== TG 22:2_34:0 ==

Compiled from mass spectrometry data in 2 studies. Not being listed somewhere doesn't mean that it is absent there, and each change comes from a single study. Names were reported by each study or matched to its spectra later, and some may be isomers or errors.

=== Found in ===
• liver tumor (Mus musculus)  1 study

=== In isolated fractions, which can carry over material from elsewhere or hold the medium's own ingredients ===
• SH-SY5Y cells, endolysosomes (Homo sapiens)  1 study

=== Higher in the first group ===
• tumor vs adjacent liver, high fat diet with diethylnitrosamine, in hepatocellular carcinoma tumor tissue of adult male C57BL/6N mice vs liver of adult male C57BL/6N mice: 4.5× (n=4)